YWHAG (14_3_3 domain-containing protein), Cavia porcellus [A0A286XP66]

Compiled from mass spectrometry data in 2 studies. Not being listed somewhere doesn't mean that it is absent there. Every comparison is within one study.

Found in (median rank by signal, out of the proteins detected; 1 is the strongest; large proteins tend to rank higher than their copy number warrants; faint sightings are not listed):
retina  no. 260 of 6600 (1 study)
choroid  no. 350 of 6700 (1 study)
cochlea  no. 170 of 1300 (1 study)
sclera  no. 400 of 6100 (1 study)